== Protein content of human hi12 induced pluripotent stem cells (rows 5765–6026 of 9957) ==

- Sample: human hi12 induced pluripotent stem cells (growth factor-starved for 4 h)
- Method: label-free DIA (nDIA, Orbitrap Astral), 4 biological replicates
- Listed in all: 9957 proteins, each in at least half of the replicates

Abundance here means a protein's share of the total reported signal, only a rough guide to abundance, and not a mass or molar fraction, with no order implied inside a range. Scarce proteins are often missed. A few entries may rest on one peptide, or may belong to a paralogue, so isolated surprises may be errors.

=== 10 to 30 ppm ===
gene	accession	name
ACSF2	Q96CM8	Medium-chain acyl-CoA ligase ACSF2, mitochondrial
ADPRM	Q3LIE5	Manganese-dependent ADP-ribose/CDP-alcohol diphosphatase
AFAP1L2	Q8N4X5	Actin filament-associated protein 1-like 2
AGPAT1	Q99943	1-acyl-sn-glycerol-3-phosphate acyltransferase alpha
AHCYL2	Q96HN2	Adenosylhomocysteinase 3
AIG1	Q9NVV5	Androgen-induced gene 1 protein
AKR1C3	P42330	Aldo-keto reductase family 1 member C3
ALDH1A1	P00352	Aldehyde dehydrogenase 1A1
AMBRA1	Q9C0C7	Activating molecule in BECN1-regulated autophagy protein 1
AP4M1	O00189	AP-4 complex subunit mu-1
APPL2	Q8NEU8	DCC-interacting protein 13-beta
APTX	Q7Z2E3	Aprataxin
ARHGAP4	P98171	Rho GTPase-activating protein 4
ATAD2	Q6PL18	ATPase family AAA domain-containing protein 2
ATG2B	Q96BY7	Autophagy-related protein 2 homolog B
ATP7A	Q04656	Copper-transporting ATPase 1
B4GALT5	O43286	Beta-1,4-galactosyltransferase 5
BCKDHB	P21953	2-oxoisovalerate dehydrogenase subunit beta, mitochondrial
BCL7C	Q8WUZ0	B-cell CLL/lymphoma 7 protein family member C
BCL9	O00512	B-cell CLL/lymphoma 9 protein
BDP1	A6H8Y1	Transcription factor TFIIIB component B'' homolog
BICRA	Q9NZM4	BRD4-interacting chromatin-remodeling complex-associated protein
BLTP2	Q14667	Bridge-like lipid transfer protein family member 2
BLTP3B	A0JNW5	Bridge-like lipid transfer protein family member 3B
BNIP2	Q12982	BCL2/adenovirus E1B 19 kDa protein-interacting protein 2
BRF1	Q92994	Transcription factor IIIB 90 kDa subunit
BRMS1	Q9HCU9	Breast cancer metastasis-suppressor 1
BRPF3	Q9ULD4	Bromodomain and PHD finger-containing protein 3
BSCL2	Q96G97	Seipin
C2orf76	Q3KRA6	UPF0538 protein C2orf76
CADPS2	Q86UW7	Calcium-dependent secretion activator 2
CAMLG	P49069	Guided entry of tail-anchored proteins factor CAMLG
CARD6	Q9BX69	Caspase recruitment domain-containing protein 6
CASD1	Q96PB1	N-acetylneuraminate (7)9-O-acetyltransferase
CASP2	P42575	Caspase-2
CCDC174	Q6PII3	Coiled-coil domain-containing protein 174
CD55	P08174	Complement decay-accelerating factor
CDC6	Q99741	Cell division control protein 6 homolog
CDK2AP1	O14519	Cyclin-dependent kinase 2-associated protein 1
CEP135	Q66GS9	Centrosomal protein of 135 kDa
CEP170B	Q9Y4F5	Centrosomal protein of 170 kDa protein B
CERS6	Q6ZMG9	Ceramide synthase 6
CHPF	Q8IZ52	Chondroitin sulfate synthase 2
CIAO3	Q9H6Q4	Cytosolic iron-sulfur assembly component 3
CKAP2L	Q8IYA6	Cytoskeleton-associated protein 2-like
CKS2	P33552	Cyclin-dependent kinases regulatory subunit 2
CLCN7	P51798	H(+)/Cl(-) exchange transporter 7
CMTM3	Q96MX0	CKLF-like MARVEL transmembrane domain-containing protein 3
CNMD	O75829	Leukocyte cell-derived chemotaxin 1
COL5A2	P05997	Collagen alpha-2(V) chain
COMMD9	Q9P000	COMM domain-containing protein 9
COQ3	Q9NZJ6	Ubiquinone biosynthesis O-methyltransferase, mitochondrial
CORO6	Q6QEF8	Coronin-6
COX11	Q9Y6N1	Cytochrome c oxidase assembly protein COX11, mitochondrial
COX18	Q8N8Q8	Cytochrome c oxidase assembly protein COX18, mitochondrial
CRAT	P43155	Carnitine O-acetyltransferase
CTSH	P09668	Pro-cathepsin H
DAB2IP	Q5VWQ8	Disabled homolog 2-interacting protein
DCP1A	Q9NPI6	mRNA-decapping enzyme 1A
DHDDS	Q86SQ9	Dehydrodolichyl diphosphate synthase complex subunit DHDDS
DIP2A	Q14689	Disco-interacting protein 2 homolog A
DMD	P11532	Dystrophin
DNAJB2	P25686	DnaJ homolog subfamily B member 2
DNAJC1	Q96KC8	DnaJ homolog subfamily C member 1
DOP1B	Q9Y3R5	Protein DOP1B
DPAGT1	Q9H3H5	UDP-N-acetylglucosamine--dolichyl-phosphate N-acetylglucosaminephosphotransferase
EDRF1	Q3B7T1	Erythroid differentiation-related factor 1
EPG5	Q9HCE0	Ectopic P granules protein 5 homolog
ESPL1	Q14674	Separin
ESS2	Q96DF8	Splicing factor ESS-2 homolog
EZH2	Q15910	Histone-lysine N-methyltransferase EZH2
FABP7	O15540	Fatty acid-binding protein, brain
FAM177A1	Q8N128	Protein FAM177A1
FAM83H	Q6ZRV2	Protein FAM83H
FASTKD1	Q53R41	FAST kinase domain-containing protein 1, mitochondrial
FBXL19	Q6PCT2	F-box/LRR-repeat protein 19
FBXO5	Q9UKT4	F-box only protein 5
FIZ1	Q96SL8	Flt3-interacting zinc finger protein 1
FLCN	Q8NFG4	Folliculin
FRMD8	Q9BZ67	FERM domain-containing protein 8
GALNS	P34059	N-acetylgalactosamine-6-sulfatase
GCSH	P23434	Glycine cleavage system H protein, mitochondrial
GMEB1	Q9Y692	Glucocorticoid modulatory element-binding protein 1
GNA12	Q03113	Guanine nucleotide-binding protein subunit alpha-12
GPATCH11	Q8N954	G patch domain-containing protein 11
GPC3	P51654	Glypican-3
GSTM2	P28161	Glutathione S-transferase Mu 2
GXYLT1	Q4G148	Glucoside xylosyltransferase 1
H2AC18	Q6FI13	Histone H2A type 2-A
HAUS2	Q9NVX0	HAUS augmin-like complex subunit 2
HERC5	Q9UII4	E3 ISG15--protein ligase HERC5
HLA-DRA	P01903	HLA class II histocompatibility antigen, DR alpha chain
HLCS	P50747	Biotin--protein ligase
HOMER3	Q9NSC5	Homer protein homolog 3
IFRD1	O00458	Interferon-related developmental regulator 1
IGSF3	O75054	Immunoglobulin superfamily member 3
INO80E	Q8NBZ0	INO80 complex subunit E
IQSEC2	Q5JU85	IQ motif and SEC7 domain-containing protein 2
IREB2	P48200	Iron-responsive element-binding protein 2
JADE1	Q6IE81	Protein Jade-1
KBTBD4	Q9NVX7	Kelch repeat and BTB domain-containing protein 4
KDM5C	P41229	Lysine-specific demethylase 5C
KDM5D	Q9BY66	Lysine-specific demethylase 5D
KIAA1671	Q9BY89	Uncharacterized protein KIAA1671
KIAA2013	Q8IYS2	Uncharacterized protein KIAA2013
KMT2D	O14686	Histone-lysine N-methyltransferase 2D
L3MBTL2	Q969R5	Lethal(3)malignant brain tumor-like protein 2
LENG1	Q96BZ8	Leukocyte receptor cluster member 1
LRRC14	Q15048	Leucine-rich repeat-containing protein 14
MAP3K2	Q9Y2U5	Mitogen-activated protein kinase kinase kinase 2
MAPKAP1	Q9BPZ7	Target of rapamycin complex 2 subunit MAPKAP1
MBP	P02686	Myelin basic protein
MDK	P21741	Midkine
MED25	Q71SY5	Mediator of RNA polymerase II transcription subunit 25
METAP1D	Q6UB28	Methionine aminopeptidase 1D, mitochondrial
METTL9	Q9H1A3	Protein-L-histidine N-pros-methyltransferase
MINDY3	Q9H8M7	Ubiquitin carboxyl-terminal hydrolase MINDY-3
MINK1	Q8N4C8	Misshapen-like kinase 1
MLKL	Q8NB16	Mixed lineage kinase domain-like protein
MLST8	Q9BVC4	Target of rapamycin complex subunit LST8
MOCS3	O95396	Adenylyltransferase and sulfurtransferase MOCS3
MPV17	P39210	Mitochondrial inner membrane protein Mpv17
MSANTD2	Q6P1R3	Myb/SANT-like DNA-binding domain-containing protein 2
MSL1	Q68DK7	Male-specific lethal 1 homolog
MT-CYB	P00156	Cytochrome b
MTFR1L	Q9H019	Mitochondrial fission regulator 1-like
MTMR9	Q96QG7	Myotubularin-related protein 9
NAB2	Q15742	NGFI-A-binding protein 2
NADK	O95544	NAD kinase
NAGLU	P54802	Alpha-N-acetylglucosaminidase
NAP1L5	Q96NT1	Nucleosome assembly protein 1-like 5
NAT1	P18440	Arylamine N-acetyltransferase 1
NBR1	Q14596	Next to BRCA1 gene 1 protein
NCBP2AS2	Q69YL0	Protein NCBP2AS2
NCOR1	O75376	Nuclear receptor corepressor 1
NDRG1	Q92597	Protein NDRG1
NEK3	P51956	Serine/threonine-protein kinase Nek3
NEMP1	O14524	Nuclear envelope integral membrane protein 1
NFX1	Q12986	Transcriptional repressor NF-X1
NHERF2	Q15599	Na(+)/H(+) exchange regulatory cofactor NHE-RF2
NKTR	P30414	NK-tumor recognition protein
NOSTRIN	Q8IVI9	Nostrin
NPAT	Q14207	Protein NPAT
NR2F6	P10588	Nuclear receptor subfamily 2 group F member 6
NRP2	O60462	Neuropilin-2
NSUN6	Q8TEA1	tRNA (cytosine(72)-C(5))-methyltransferase NSUN6
NXT1	Q9UKK6	NTF2-related export protein 1
OLFML3	Q9NRN5	Olfactomedin-like protein 3
ORC1	Q13415	Origin recognition complex subunit 1
OVCA2	Q8WZ82	Esterase OVCA2
PACS2	Q86VP3	Phosphofurin acidic cluster sorting protein 2
PCBD2	Q9H0N5	Pterin-4-alpha-carbinolamine dehydratase 2
PCDHGB6	Q9Y5F9	Protocadherin gamma-B6
PCGF6	Q9BYE7	Polycomb group RING finger protein 6
PDK1	Q15118	[Pyruvate dehydrogenase (acetyl-transferring)] kinase isozyme 1, mitochondrial
PDZD8	Q8NEN9	PDZ domain-containing protein 8
PHKB	Q93100	Phosphorylase b kinase regulatory subunit beta
PHLPP1	O60346	PH domain leucine-rich repeat-containing protein phosphatase 1
PI4K2B	Q8TCG2	Phosphatidylinositol 4-kinase type 2-beta
PKMYT1	Q99640	Membrane-associated tyrosine- and threonine-specific cdc2-inhibitory kinase
PMS2P11	Q13670	Putative postmeiotic segregation increased 2-like protein 11
PNKD	Q8N490	Probable thioesterase PNKD
PPP1R12C	Q9BZL4	Protein phosphatase 1 regulatory subunit 12C
PPP2R3A	Q06190	Serine/threonine-protein phosphatase 2A regulatory subunit B'' subunit alpha
PPP2R3B	Q9Y5P8	Serine/threonine-protein phosphatase 2A regulatory subunit B'' subunit beta
PPP3CC	P48454	Serine/threonine-protein phosphatase 2B catalytic subunit gamma isoform
PRKAA2	P54646	5'-AMP-activated protein kinase catalytic subunit alpha-2
PSMG4	Q5JS54	Proteasome assembly chaperone 4
PTPRD	P23468	Receptor-type tyrosine-protein phosphatase delta
PTPRG	P23470	Receptor-type tyrosine-protein phosphatase gamma
RAB19	A4D1S5	Ras-related protein Rab-19
RAB31	Q13636	Ras-related protein Rab-31
RAD1	O60671	Cell cycle checkpoint protein RAD1
RAD17	O75943	Cell cycle checkpoint protein RAD17
RAD54B	Q9Y620	DNA repair and recombination protein RAD54B
RALGPS2	Q86X27	Ras-specific guanine nucleotide-releasing factor RalGPS2
RASSF8	Q8NHQ8	Ras association domain-containing protein 8
RB1CC1	Q8TDY2	RB1-inducible coiled-coil protein 1
RBM45	Q8IUH3	RNA-binding protein 45
RBM46	Q8TBY0	Probable RNA-binding protein 46
RHBDF2	Q6PJF5	Inactive rhomboid protein 2
RLF	Q13129	Zinc finger protein Rlf
RNF113A	O15541	E3 ubiquitin-protein ligase RNF113A
RNF123	Q5XPI4	E3 ubiquitin-protein ligase RNF123
RPAIN	Q86UA6	RPA-interacting protein
RPP25	Q9BUL9	Ribonuclease P protein subunit p25
RPUSD3	Q6P087	Mitochondrial mRNA pseudouridine synthase RPUSD3
RPUSD4	Q96CM3	Pseudouridylate synthase RPUSD4, mitochondrial
RRN3	Q9NYV6	RNA polymerase I-specific transcription initiation factor RRN3
RUFY3	Q7L099	Protein RUFY3
SARM1	Q6SZW1	NAD(+) hydrolase SARM1
SAV1	Q9H4B6	Protein salvador homolog 1
SEMA4C	Q9C0C4	Semaphorin-4C
SERINC1	Q9NRX5	Serine incorporator 1
SESTD1	Q86VW0	SEC14 domain and spectrin repeat-containing protein 1
SGO1	Q5FBB7	Shugoshin 1
SIRT6	Q8N6T7	NAD-dependent protein deacylase sirtuin-6
SKA2	Q8WVK7	Spindle and kinetochore-associated protein 2
SLBP	Q14493	Histone RNA hairpin-binding protein
SLC18B1	Q6NT16	MFS-type transporter SLC18B1
SLC25A32	Q9H2D1	Solute carrier family 25 member 32
SLC7A11	Q9UPY5	Cystine/glutamate transporter
SMAP2	Q8WU79	Stromal membrane-associated protein 2
SMARCAL1	Q9NZC9	SWI/SNF-related matrix-associated actin-dependent regulator of chromatin subfamily A-like protein 1
SMIM11	P58511	Small integral membrane protein 11
SPG11	Q96JI7	Spatacsin
SPNS1	Q9H2V7	Protein spinster homolog 1
TAF1C	Q15572	TATA box-binding protein-associated factor RNA polymerase I subunit C
TAF8	Q7Z7C8	Transcription initiation factor TFIID subunit 8
TBCEL	Q5QJ74	Tubulin-specific chaperone cofactor E-like protein
TCF3	P15923	Transcription factor E2-alpha
TENT4B	Q8NDF8	Terminal nucleotidyltransferase 4B
TLE4	Q04727	Transducin-like enhancer protein 4
TLK1	Q9UKI8	Serine/threonine-protein kinase tousled-like 1
TMEM164	Q5U3C3	Transmembrane protein 164
TMEM192	Q8IY95	Transmembrane protein 192
TMEM256	Q8N2U0	Transmembrane protein 256
TNC	P24821	Tenascin
TNFAIP2	Q03169	Tumor necrosis factor alpha-induced protein 2
TPM2	P07951	Tropomyosin beta chain
TPRG1L	Q5T0D9	Tumor protein p63-regulated gene 1-like protein
TPRN	Q4KMQ1	Taperin
TRIOBP	Q9H2D6	TRIO and F-actin-binding protein
TRIT1	Q9H3H1	tRNA dimethylallyltransferase
TTC5	Q8N0Z6	Tetratricopeptide repeat protein 5
TUBGCP4	Q9UGJ1	Gamma-tubulin complex component 4
TUSC2	O75896	Tumor suppressor candidate 2
TWNK	Q96RR1	Twinkle mtDNA helicase
TXNDC15	Q96J42	Thioredoxin domain-containing protein 15
TYW1	Q9NV66	S-adenosyl-L-methionine-dependent tRNA 4-demethylwyosine synthase TYW1
UBE2J1	Q9Y385	Ubiquitin-conjugating enzyme E2 J1
UBE2J2	Q8N2K1	Ubiquitin-conjugating enzyme E2 J2
UBTD1	Q9HAC8	Ubiquitin domain-containing protein 1
UCK1	Q9HA47	Uridine-cytidine kinase 1
UNC13B	O14795	Protein unc-13 homolog B
UPRT	Q96BW1	Uracil phosphoribosyltransferase homolog
USE1	Q9NZ43	Vesicle transport protein USE1
USP46	P62068	Ubiquitin carboxyl-terminal hydrolase 46
USP6NL	Q92738	USP6 N-terminal-like protein
UTP23	Q9BRU9	rRNA-processing protein UTP23 homolog
VLDLR	P98155	Very low-density lipoprotein receptor
VPS37C	A5D8V6	Vacuolar protein sorting-associated protein 37C
VPS8	Q8N3P4	Vacuolar protein sorting-associated protein 8 homolog
WDR13	Q9H1Z4	WD repeat-containing protein 13
WDR47	O94967	WD repeat-containing protein 47
WDR7	Q9Y4E6	WD repeat-containing protein 7
WWP2	O00308	NEDD4-like E3 ubiquitin-protein ligase WWP2
WWTR1	Q9GZV5	WW domain-containing transcription regulator protein 1
YPEL5	P62699	Protein yippee-like 5
ZCCHC17	Q9NP64	Zinc finger CCHC domain-containing protein 17
ZCWPW1	Q9H0M4	Zinc finger CW-type PWWP domain protein 1
ZDHHC5	Q9C0B5	Palmitoyltransferase ZDHHC5
ZDHHC6	Q9H6R6	Palmitoyltransferase ZDHHC6
ZFC3H1	O60293	Zinc finger C3H1 domain-containing protein
ZHX2	Q9Y6X8	Zinc fingers and homeoboxes protein 2
ZMIZ1	Q9ULJ6	Zinc finger MIZ domain-containing protein 1
ZMYM1	Q5SVZ6	Zinc finger MYM-type protein 1
ZNF24	P17028	Zinc finger protein 24
ZNF267	Q14586	Zinc finger protein 267
ZNF512B	Q96KM6	Zinc finger protein 512B
ZNF592	Q92610	Zinc finger protein 592
ZNF787	Q6DD87	Zinc finger protein 787